Title: Arabidopsis thaliana Peptidyl-prolyl cis-trans isomerase CYP28, chloroplastic (CYP28)

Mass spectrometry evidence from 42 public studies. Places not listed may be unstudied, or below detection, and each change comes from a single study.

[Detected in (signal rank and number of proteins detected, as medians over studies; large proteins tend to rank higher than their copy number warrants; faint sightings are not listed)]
- rosette  #900 of 3100 (4 studies, 710 to 1600)
- leaf  #870 of 2800 (11 studies, middle half 680 to 1200)
- seed  #2100 of 7800 (1 study)
- leaf epidermis  #1500 of 3700 (1 study)
- seedling  #1800 of 4700 (13 studies, middle half 1200 to 2100)
- whole plant  #1800 of 4600 (5 studies, 1200 to 2000)
- leaf epidermis (Arabidopsis thaliana with Fusarium graminearum)  #1700 of 3600 (1 study)
- seedling (Arabidopsis thaliana with Actinacidiphila bryophytorum)  #1400 of 2400 (1 study)
- seedling (Arabidopsis thaliana with Actinacidiphila cocklensis)  #1400 of 2400 (1 study)
- shoot  #2000 of 4400 (5 studies, 820 to 2600)

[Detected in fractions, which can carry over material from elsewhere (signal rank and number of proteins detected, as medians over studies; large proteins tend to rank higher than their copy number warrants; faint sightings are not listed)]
- shoot, thylakoids  #350 of 2600 (1 study)
- leaf, thylakoid membranes  #310 of 1100 (1 study)

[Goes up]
- 24 h white light vs 0 h (etiolated), in whole seedlings of Arabidopsis thaliana Col-0 grown 3 days in the dark: 2.3× (n=3)
- 48 h white light vs 0 h (etiolated), in whole seedlings of Arabidopsis thaliana Col-0 grown 3 days in the dark: 3.7× (n=3)
- 72 h white light vs 0 h (etiolated), in whole seedlings of Arabidopsis thaliana Col-0 grown 3 days in the dark: 5.7× (n=3)
- 96 h white light vs 0 h (etiolated), in whole seedlings of Arabidopsis thaliana Col-0 grown 3 days in the dark: 5.5× (n=3)
- light-grown vs dark-grown, in Arabidopsis thaliana cell suspension cultures: 1.6× (n=4)

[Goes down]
- gun1-101 clpc1 double mutant (20 days) vs wild type (11 days), in seedlings of Arabidopsis thaliana Col-0: 3.3× (n=3)
- bpg2 mutant with heterozygous uS10c deletion vs wild type, in 3-day-old Arabidopsis thaliana seedlings: 4.4× (n=3)
- var1-1 mutant vs wild type, under cold stress at 12 °C, in whole Arabidopsis thaliana plants: 23× (n=3)
- proUBQ10::sfGFP-MfnG (OMY-producing) vs wild type, in shoots of 14-day-old Arabidopsis thaliana seedlings grown on MS Gelzan plates: 1.6× (n=3)